**PA2990 Probable phosphodiesterase in Pseudomonas aeruginosa**

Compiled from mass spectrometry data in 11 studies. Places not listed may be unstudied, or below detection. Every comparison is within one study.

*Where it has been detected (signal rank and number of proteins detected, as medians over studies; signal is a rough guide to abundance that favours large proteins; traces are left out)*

• cultured cells (Pseudomonas aeruginosa with Pseudomonas phage WCHPA-P1): rank 1200 of 3400 (1 study)
• cultured cells: rank 1200 of 3100 (8 studies, middle half 1100 to 1300)
• cultured cells (Pseudomonas aeruginosa with Pseudomonas phage phiKZ): rank 1600 of 3000 (2 studies, 1500 to 1700)

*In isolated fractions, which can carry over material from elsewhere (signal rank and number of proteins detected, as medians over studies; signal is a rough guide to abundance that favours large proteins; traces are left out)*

• cultured cells, extracellular vesicles: rank 310 of 1800 (1 study)